# PP_4218 (Lipase/esterase family protein) in Pseudomonas putida [Q88F80]

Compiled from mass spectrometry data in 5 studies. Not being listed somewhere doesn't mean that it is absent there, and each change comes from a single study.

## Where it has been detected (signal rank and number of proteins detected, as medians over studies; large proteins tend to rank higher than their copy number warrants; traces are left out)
* cultured cells; no. 1200 of 2100 (3 studies, 460 to 1300)

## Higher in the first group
* evolved strain LSM1 vs parental strain JE3692, both in glucose minimal medium [cells of engineered Pseudomonas putida KT2440 strains]: 2x (n=4)
* 24 h vs 8 h in tubes [Pseudomonas putida KT2440 engineered strain 2595]: quantified only in tube 24 h (n=3)
* acetate vs glucose as sole carbon source [rhamnolipid-producing Pseudomonas putida JAG1 (KT2440 derivative) cells grown in M9 mineral medium]: 2.4x (n=5)